## Arabidopsis thaliana Tyrosine aminotransferase (TAT)

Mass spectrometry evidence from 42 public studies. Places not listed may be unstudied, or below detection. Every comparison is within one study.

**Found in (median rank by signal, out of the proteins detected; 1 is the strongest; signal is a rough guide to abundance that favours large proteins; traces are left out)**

• cell suspension culture: no. 1200 of 4800 (1 study)
• dry seed: no. 910 of 2800 (1 study)
• seed: no. 1700 of 7800 (1 study)
• whole plant: no. 1300 of 4600 (5 studies, 1300 to 6300)
• leaf epidermis: no. 1300 of 3700 (1 study)
• shoot: no. 1700 of 5200 (4 studies, 560 to 2500)
• root: no. 1900 of 6600 (5 studies, 910 to 3700)
• leaf epidermis (Arabidopsis thaliana with Fusarium graminearum): no. 1400 of 3600 (1 study)
• seedling (Arabidopsis thaliana with Actinacidiphila bryophytorum): no. 1300 of 2400 (1 study)
• seedling: no. 1900 of 4800 (12 studies, middle half 1400 to 2200)
• rosette: no. 1600 of 3100 (4 studies, 670 to 2200)
• seedling (Arabidopsis thaliana with Actinacidiphila cocklensis): no. 1400 of 2400 (1 study)
• leaf: no. 1600 of 3000 (6 studies, 970 to 2400)
• cultured cells: no. 1900 of 2800 (1 study)

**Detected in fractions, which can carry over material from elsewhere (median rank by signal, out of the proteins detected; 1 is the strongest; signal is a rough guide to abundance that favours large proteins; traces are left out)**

• seed, polysomes: no. 980 of 5300 (1 study)
• hypocotyl, cytosol: no. 810 of 2900 (1 study)
• cell suspension culture, soluble fraction: no. 1200 of 6000 (1 study)
• seed, monosomes: no. 1400 of 6300 (1 study)

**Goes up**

• rosette leaves of hydroponically grown Arabidopsis thaliana Col-0 plants | simultaneous copper and iron deficiency vs control | 1.5x (n=4)
• seeds of Arabidopsis thaliana accession Cvi-0 vs seeds of Arabidopsis thaliana accession Col-0 | Cvi-0 vs Col-0, imbibed seeds, monosomal fraction | 3.1x (n=3)
• seedlings of Arabidopsis thaliana Col-0 | gun1-101 clpc1 double mutant (20 days) vs wild type (11 days) | 1.8x (n=3)
• whole seedlings of Arabidopsis thaliana Col-0 grown 3 days in the dark | 72 h white light vs 0 h (etiolated) | 2.4x (n=3)
• whole seedlings of Arabidopsis thaliana Col-0 grown 3 days in the dark | 96 h white light vs 0 h (etiolated) | 2.1x (n=3)
• Arabidopsis thaliana Col-0 plants | nitrogen starvation vs control with nitrogen | 1.5x (n=4)

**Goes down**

• leaves of 28-day-old Arabidopsis thaliana plants | pNHP1 line vs wild type | 1.7x (n=3)
• leaves of 28-day-old Arabidopsis thaliana plants | pNHP2 line vs wild type | 1.7x (n=3)
• seeds of Arabidopsis thaliana accession Col-0 | imbibed (48 h) vs after-ripened seeds, monosomal fraction | 3.6x (n=3)

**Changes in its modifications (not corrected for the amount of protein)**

• K76 ubiquitination (K-ε-GG) (Q9LVY1): 10-day-old Arabidopsis thaliana seedlings | dexamethasone (10 µM, 6 h, VND7 induction) vs mock, in VND7-VP16-GR line | 5.6x lower (n=4)